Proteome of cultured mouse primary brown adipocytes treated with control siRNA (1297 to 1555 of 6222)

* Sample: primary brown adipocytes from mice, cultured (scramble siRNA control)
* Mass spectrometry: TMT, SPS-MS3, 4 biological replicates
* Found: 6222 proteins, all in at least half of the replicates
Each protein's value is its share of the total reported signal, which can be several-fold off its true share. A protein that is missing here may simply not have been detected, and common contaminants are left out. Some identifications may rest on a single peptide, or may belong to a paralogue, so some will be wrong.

| gene | protein | abundance (%) |
| --- | --- | --- |
| Mprip | Myosin phosphatase Rho-interacting protein | 0.021 |
| Sipa1l1 | Signal-induced proliferation-associated 1-like protein 1 | 0.021 |
| Qsox2 | Sulfhydryl oxidase 2 | 0.021 |
| Set | Protein SET | 0.021 |
| Strn3 | Striatin-3 | 0.021 |
| Ptpa | Serine/threonine-protein phosphatase 2A activator | 0.021 |
| Papss1 | Bifunctional 3'-phosphoadenosine 5'-phosphosulfate synthase 1 | 0.021 |
| Nup50 | Nuclear pore complex protein Nup50 | 0.021 |
| Echdc3 | Enoyl-CoA hydratase domain-containing protein 3, mitochondrial | 0.021 |
| Mcur1 | Mitochondrial calcium uniporter regulator 1 | 0.021 |
| Mapk1 | Mitogen-activated protein kinase 1 | 0.021 |
| Mrpl19 | Large ribosomal subunit protein bL19m | 0.021 |
| Flad1 | FAD synthase | 0.021 |
| Mon2 | Protein MON2 homolog | 0.021 |
| Capn1 | Calpain-1 catalytic subunit | 0.021 |
| Dkc1 | H/ACA ribonucleoprotein complex subunit DKC1 | 0.021 |
| Htatsf1 | 17S U2 SnRNP complex component HTATSF1 | 0.021 |
| Dpyd | Dihydropyrimidine dehydrogenase [NADP(+)] | 0.021 |
| Mrpl12 | Large ribosomal subunit protein bL12m | 0.021 |
| Gtpbp1 | GTP-binding protein 1 | 0.021 |
| Tmem43 | Transmembrane protein 43 | 0.021 |
| Faf1 | FAS-associated factor 1 | 0.021 |
| Fkbp7 | Peptidyl-prolyl cis-trans isomerase FKBP7 | 0.021 |
| Clptm1 | Putative lipid scramblase CLPTM1 | 0.021 |
| Ddx6 | Probable ATP-dependent RNA helicase DDX6 | 0.021 |
| Ndufs3 | NADH dehydrogenase [ubiquinone] iron-sulfur protein 3, mitochondrial | 0.021 |
| Pds5a | Sister chromatid cohesion protein PDS5 homolog A | 0.021 |
| Sash1 | SAM and SH3 domain-containing protein 1 | 0.021 |
| Rragc | Ras-related GTP-binding protein C | 0.021 |
| G3bp2 | Ras GTPase-activating protein-binding protein 2 | 0.021 |
| Fkbp5 | Peptidyl-prolyl cis-trans isomerase FKBP5 | 0.021 |
| Vbp1 | Prefoldin subunit 3 | 0.021 |
| Gclc | Glutamate--cysteine ligase catalytic subunit | 0.021 |
| Ndufaf2 | NADH dehydrogenase [ubiquinone] 1 alpha subcomplex assembly factor 2 | 0.021 |
| Eif4b | Eukaryotic translation initiation factor 4B | 0.021 |
| Tdrd3 | Tudor domain-containing protein 3 | 0.021 |
| Tsnax | Translin-associated protein X | 0.021 |
| Pitpnb | Phosphatidylinositol transfer protein beta isoform | 0.021 |
| Zyx | Zyxin | 0.021 |
| Pgp | Glycerol-3-phosphate phosphatase | 0.021 |
| Rab14 | Ras-related protein Rab-14 | 0.021 |
| Uchl5 | Ubiquitin carboxyl-terminal hydrolase isozyme L5 | 0.021 |
| Arfgef1 | Brefeldin A-inhibited guanine nucleotide-exchange protein 1 | 0.021 |
| Asl | Argininosuccinate lyase | 0.021 |
| Rnmt | mRNA cap guanine-N(7) methyltransferase | 0.021 |
| Smc2 | Structural maintenance of chromosomes protein 2 | 0.021 |
| Mrpl1 | Large ribosomal subunit protein uL1m | 0.021 |
| Kif1c | Kinesin-like protein KIF1C | 0.021 |
| Dynll2 | Dynein light chain 2, cytoplasmic | 0.021 |
| Usp48 | Ubiquitin carboxyl-terminal hydrolase 48 | 0.021 |
| Exosc10 | Exosome complex component 10 | 0.021 |
| Rbm27 | RNA-binding protein 27 | 0.021 |
| Gtf3c1 | General transcription factor 3C polypeptide 1 | 0.021 |
| Ces1d | Carboxylesterase 1D | 0.02 |
| Hnrnpul1 | Heterogeneous nuclear ribonucleoprotein U-like protein 1 | 0.02 |
| Clasp1 | CLIP-associating protein 1 | 0.02 |
| Kank2 | KN motif and ankyrin repeat domain-containing protein 2 | 0.02 |
| Hnrnpll | Heterogeneous nuclear ribonucleoprotein L-like | 0.02 |
| Alcam | CD166 antigen | 0.02 |
| Atp5me | ATP synthase F(0) complex subunit e, mitochondrial | 0.02 |
| Afg1l | AFG1-like ATPase | 0.02 |
| Prorp | Mitochondrial ribonuclease P catalytic subunit | 0.02 |
| Sec13 | Protein SEC13 homolog | 0.02 |
| Hacl1 | 2-hydroxyacyl-CoA lyase 1 | 0.02 |
| Cog3 | Conserved oligomeric Golgi complex subunit 3 | 0.02 |
| Prps1 | Ribose-phosphate pyrophosphokinase 1 | 0.02 |
| Kgd4 | Alpha-ketoglutarate dehydrogenase component 4 | 0.02 |
| Psph | Phosphoserine phosphatase | 0.02 |
| Ankrd28 | Serine/threonine-protein phosphatase 6 regulatory ankyrin repeat subunit A | 0.02 |
| Acp6 | Lysophosphatidic acid phosphatase type 6 | 0.02 |
| Fdxr | NADPH:adrenodoxin oxidoreductase, mitochondrial | 0.02 |
| Col3a1 | Collagen alpha-1(III) chain | 0.02 |
| Txnl1 | Thioredoxin-like protein 1 | 0.02 |
| Rcc2 | Protein RCC2 | 0.02 |
| Tmtc3 | Protein O-mannosyl-transferase TMTC3 | 0.02 |
| Ubtf | Nucleolar transcription factor 1 | 0.02 |
| Vps33a | Vacuolar protein sorting-associated protein 33A | 0.02 |
| Naca | Nascent polypeptide-associated complex subunit alpha, muscle-specific form | 0.02 |
| Nit2 | Omega-amidase NIT2 | 0.02 |
| Prpf40a | Pre-mRNA-processing factor 40 homolog A | 0.02 |
| Ran | GTP-binding nuclear protein Ran | 0.02 |
| Ogt | UDP-N-acetylglucosamine--peptide N-acetylglucosaminyltransferase 110 kDa subunit | 0.02 |
| Pycr2 | Pyrroline-5-carboxylate reductase 2 | 0.02 |
| Mov10 | Putative helicase MOV-10 | 0.02 |
| Klc4 | Kinesin light chain 4 | 0.02 |
| Clpb | Mitochondrial disaggregase | 0.02 |
| Ddx39b | Spliceosome RNA helicase Ddx39b | 0.02 |
| Ywhab | 14-3-3 protein beta/alpha | 0.02 |
| Yme1l1 | ATP-dependent zinc metalloprotease YME1L1 | 0.02 |
| Rpl27a | Large ribosomal subunit protein uL15 | 0.02 |
| Ppp2r5a | Serine/threonine-protein phosphatase 2A 56 kDa regulatory subunit alpha isoform | 0.02 |
| Arfgap1 | ADP-ribosylation factor GTPase-activating protein 1 | 0.02 |
| Fbn1 | Fibrillin-1 | 0.02 |
| Ptgr1 | Prostaglandin reductase 1 | 0.02 |
| Ctsa | Lysosomal protective protein | 0.02 |
| Dnajc11 | DnaJ homolog subfamily C member 11 | 0.02 |
| Stat6 | Signal transducer and transcription activator 6 | 0.02 |
| Tbcd | Tubulin-specific chaperone D | 0.02 |
| Chmp2a | Charged multivesicular body protein 2a | 0.02 |
| Klc1 | Kinesin light chain | 0.02 |
| Erc1 | ELKS/Rab6-interacting/CAST family member 1 | 0.02 |
| Tpm2 | Tropomyosin beta chain | 0.02 |
| Cryz | Quinone oxidoreductase | 0.02 |
| Ubqln2 | Ubiquilin-2 | 0.02 |
| Ndufv1 | NADH dehydrogenase [ubiquinone] flavoprotein 1, mitochondrial | 0.02 |
| Bag1 | BAG family molecular chaperone regulator 1 | 0.02 |
| Ube4a | Ubiquitin conjugation factor E4 A | 0.02 |
| Prkacb | cAMP-dependent protein kinase catalytic subunit beta | 0.02 |
| Stxbp2 | Syntaxin-binding protein 2 | 0.02 |
| Nmt1 | Glycylpeptide N-tetradecanoyltransferase 1 | 0.02 |
| Tpm4 | Tropomyosin alpha-4 chain | 0.02 |
| Ndufa8 | NADH dehydrogenase [ubiquinone] 1 alpha subcomplex subunit 8 | 0.02 |
| Srm | Spermidine synthase | 0.02 |
| Ctps2 | CTP synthase 2 | 0.02 |
| Ppm1b | Ppm1b protein | 0.02 |
| Pals2 | Protein PALS2 | 0.02 |
| Ipo7 | Importin-7 | 0.02 |
| Snx2 | Sorting nexin-2 | 0.02 |
| Ddx46 | Probable ATP-dependent RNA helicase DDX46 | 0.02 |
| Slc12a4 | Solute carrier family 12 member 4 | 0.02 |
| Usp25 | Ubiquitin carboxyl-terminal hydrolase 25 | 0.02 |
| Fus | RNA-binding protein FUS | 0.02 |
| Phpt1 | 14 kDa phosphohistidine phosphatase | 0.02 |
| Afap1 | Actin filament-associated protein 1 | 0.02 |
| Ranbp3 | Ran-binding protein 3 | 0.02 |
| Dnajb1 | DnaJ homolog subfamily B member 1 | 0.02 |
| Gmppa | Mannose-1-phosphate guanylyltransferase regulatory subunit alpha | 0.02 |
| Pi4kb | Phosphatidylinositol 4-kinase beta | 0.02 |
| Xpnpep3 | Xaa-Pro aminopeptidase 3 | 0.02 |
| Pfkfb3 | 6-phosphofructo-2-kinase/fructose-2, 6-biphosphatase 3 splice variant 4 | 0.02 |
| Abcb8 | Mitochondrial potassium channel ATP-binding subunit | 0.02 |
| Banf1 | Barrier-to-autointegration factor | 0.02 |
| Ppp3cb | Serine/threonine-protein phosphatase 2B catalytic subunit beta isoform | 0.02 |
| Tmx2 | Thioredoxin-related transmembrane protein 2 | 0.02 |
| Kpna1 | Importin subunit alpha-5 | 0.02 |
| Acadsb | Short/branched chain specific acyl-CoA dehydrogenase, mitochondrial | 0.02 |
| Cdv3 | Protein CDV3 | 0.02 |
| Pnkp | Bifunctional polynucleotide phosphatase/kinase | 0.02 |
| Dlg1 | Disks large homolog 1 | 0.02 |
| Drg2 | Developmentally-regulated GTP-binding protein 2 | 0.02 |
| Ahcyl1 | S-adenosylhomocysteine hydrolase-like protein 1 | 0.02 |
| Fat1 | FAT atypical cadherin 1 | 0.02 |
| Pisd | Phosphatidylserine decarboxylase proenzyme, mitochondrial | 0.02 |
| Mix23 | Protein MIX23 | 0.02 |
| Ptpn23 | Tyrosine-protein phosphatase non-receptor type 23 | 0.02 |
| Mtx2 | Metaxin-2 | 0.02 |
| Acy1 | Aminoacylase-1 | 0.02 |
| Blvra | Biliverdin reductase A | 0.02 |
| Srsf1 | Serine/arginine-rich splicing factor 1 | 0.02 |
| Eif3h | Eukaryotic translation initiation factor 3 subunit H | 0.02 |
| Mocs1 | Molybdenum cofactor biosynthesis protein 1 | 0.02 |
| Ddx42 | ATP-dependent RNA helicase DDX42 | 0.02 |
| Rps11 | Small ribosomal subunit protein uS17 | 0.02 |
| Slc12a7 | Solute carrier family 12 member 7 | 0.019 |
| Stt3a | Dolichyl-diphosphooligosaccharide--protein glycosyltransferase subunit STT3A | 0.019 |
| Hp1bp3 | Heterochromatin protein 1-binding protein 3 | 0.019 |
| Ybx1 | Y-box-binding protein 1 | 0.019 |
| Rpl35a | Large ribosomal subunit protein eL33 | 0.019 |
| Hnrnpa1 | Heterogeneous nuclear ribonucleoprotein A1 | 0.019 |
| Myef2 | Myelin expression factor 2 | 0.019 |
| Rpl8 | Large ribosomal subunit protein uL2 | 0.019 |
| Cbr3 | Carbonyl reductase [NADPH] 3 | 0.019 |
| Ermp1 | Endoplasmic reticulum metallopeptidase 1 | 0.019 |
| Mrps30 | Large ribosomal subunit protein mL65 | 0.019 |
| Rapgef2 | Rap guanine nucleotide exchange factor 2 | 0.019 |
| Baiap2 | BAR/IMD domain-containing adapter protein 2 | 0.019 |
| Cog2 | Conserved oligomeric Golgi complex subunit 2 | 0.019 |
| Chkb | Choline/ethanolamine kinase | 0.019 |
| Shmt1 | Serine hydroxymethyltransferase, cytosolic | 0.019 |
| Rab18 | Ras-related protein Rab-18 | 0.019 |
| S100a10 | Protein S100-A10 | 0.019 |
| Nap1l4 | Nucleosome assembly protein 1-like 4 | 0.019 |
| Gale | UDP-glucose 4-epimerase | 0.019 |
| Stxbp3 | Syntaxin-binding protein 3 | 0.019 |
| Tcea1 | Transcription elongation factor A protein 1 | 0.019 |
| Exoc5 | Exocyst complex component 5 | 0.019 |
| Nucb1 | Nucleobindin-1 | 0.019 |
| Sod1 | Superoxide dismutase [Cu-Zn] | 0.019 |
| Vars2 | Valine--tRNA ligase, mitochondrial | 0.019 |
| Timm50 | Mitochondrial import inner membrane translocase subunit TIM50 | 0.019 |
| Nemf | Ribosome quality control complex subunit NEMF | 0.019 |
| Nop2 | Probable 28S rRNA (cytosine-C(5))-methyltransferase | 0.019 |
| Abcf2 | ATP-binding cassette sub-family F member 2 | 0.019 |
| Tbc1d9b | TBC1 domain family member 9B | 0.019 |
| Larp4b | La-related protein 4B | 0.019 |
| Septin6 | Septin-6 | 0.019 |
| Rps23 | Small ribosomal subunit protein uS12 | 0.019 |
| Rwdd1 | RWD domain-containing protein 1 | 0.019 |
| Hgs | Hepatocyte growth factor-regulated tyrosine kinase substrate | 0.019 |
| Pkn1 | Serine/threonine-protein kinase N1 | 0.019 |
| Exoc4 | Exocyst complex component 4 | 0.019 |
| Eif3k | Eukaryotic translation initiation factor 3 subunit K | 0.019 |
| Rnf123 | E3 ubiquitin-protein ligase RNF123 | 0.019 |
| Abcc1 | Multidrug resistance-associated protein 1 | 0.019 |
| Nudcd1 | NudC domain-containing protein 1 | 0.019 |
| Slc27a1 | Long-chain fatty acid transport protein 1 | 0.019 |
| Atg2b | Autophagy-related protein 2 homolog B | 0.019 |
| Tnrc6b | Trinucleotide repeat-containing gene 6B protein | 0.019 |
| Uqcrb | Cytochrome b-c1 complex subunit 7 | 0.019 |
| Zc3hav1 | Zinc finger CCCH-type antiviral protein 1 | 0.019 |
| Vldlr | Very low-density lipoprotein receptor | 0.019 |
| Pdap1 | 28 kDa heat- and acid-stable phosphoprotein | 0.019 |
| Dstn | Destrin | 0.019 |
| Rab34 | Ras-related protein Rab-34 | 0.019 |
| Psmb1 | Proteasome subunit beta type-1 | 0.019 |
| Ndufs8 | NADH dehydrogenase [ubiquinone] iron-sulfur protein 8, mitochondrial | 0.019 |
| Riox2 | Ribosomal oxygenase 2 | 0.019 |
| Scyl2 | SCY1-like protein 2 | 0.019 |
| Tp53bp1 | TP53-binding protein 1 | 0.019 |
| Polr2b | DNA-directed RNA polymerase II subunit RPB2 | 0.019 |
| Noc2l | Nucleolar complex protein 2 homolog | 0.019 |
| Gatad2b | Transcriptional repressor p66-beta | 0.019 |
| Snrpn | Small nuclear ribonucleoprotein-associated protein N | 0.019 |
| Strn | Striatin | 0.019 |
| Trim25 | E3 ubiquitin/ISG15 ligase TRIM25 | 0.019 |
| H1-0 | Histone H1.0 | 0.019 |
| Slc1a5 | Amino acid transporter | 0.019 |
| Limd1 | LIM domain-containing protein 1 | 0.019 |
| Rab9a | Ras-related protein Rab-9A | 0.019 |
| Cog7 | Conserved oligomeric Golgi complex subunit 7 | 0.019 |
| Ppp6c | Serine/threonine-protein phosphatase 6 catalytic subunit | 0.019 |
| Nectin2 | Nectin-2 | 0.019 |
| Sh3pxd2a | SH3 and PX domain-containing protein 2A | 0.019 |
| Rabep1 | Rab GTPase-binding effector protein 1 | 0.019 |
| Flot2 | Flotillin-2 | 0.019 |
| Pgrmc2 | Membrane-associated progesterone receptor component 2 | 0.019 |
| Rbm39 | RNA-binding protein 39 | 0.019 |
| Rras | Ras-related protein R-Ras | 0.019 |
| Mapk3 | Mitogen-activated protein kinase 3 | 0.019 |
| Gsk3a | Glycogen synthase kinase-3 alpha | 0.019 |
| Gabarap | Gamma-aminobutyric acid receptor-associated protein | 0.019 |
| Tbl2 | Transducin beta-like protein 2 | 0.019 |
| Ccdc22 | Coiled-coil domain-containing protein 22 | 0.019 |
| Dock11 | Dedicator of cytokinesis protein 11 | 0.019 |
| Unc45a | Protein unc-45 homolog A | 0.019 |
| Xpot | Exportin-T | 0.019 |
| Arpc5 | Actin-related protein 2/3 complex subunit 5 | 0.019 |
| Fahd1 | Oxaloacetate tautomerase FAHD1, mitochondrial | 0.019 |
| Kyat1 | Kynurenine--oxoglutarate transaminase 1 | 0.019 |
| Nipsnap2 | Protein NipSnap homolog 2 | 0.019 |
| Snx18 | Sorting nexin | 0.019 |
| Irf3 | Interferon regulatory factor 3 | 0.019 |
| Sar1b | Small COPII coat GTPase SAR1B | 0.019 |
| Brox | BRO1 domain-containing protein BROX | 0.019 |
| Abcb10 | ATP-binding cassette sub-family B member 10, mitochondrial | 0.019 |
| Clasp2 | CLIP-associating protein 2 | 0.019 |
| Mmaa | Methylmalonic aciduria type A homolog, mitochondrial | 0.018 |
| Sh3gl1 | Endophilin-A2 | 0.018 |
| Syne1 | Nesprin-1 | 0.018 |
| Tgoln1 | Trans-Golgi network integral membrane protein 1 | 0.018 |
| Dnajc19 | Mitochondrial import inner membrane translocase subunit TIM14 | 0.018 |
| Denr | Density-regulated protein | 0.018 |
| Phyh | Phytanoyl-CoA dioxygenase, peroxisomal | 0.018 |
| Ints1 | Integrator complex subunit 1 | 0.018 |
| Arih1 | E3 ubiquitin-protein ligase ARIH1 | 0.018 |
| Basp1 | Brain acid soluble protein 1 | 0.018 |
| Mtr | Methionine synthase | 0.018 |
| Poldip3 | Polymerase delta-interacting protein 3 | 0.018 |
| Mta1 | Metastasis-associated protein MTA1 | 0.018 |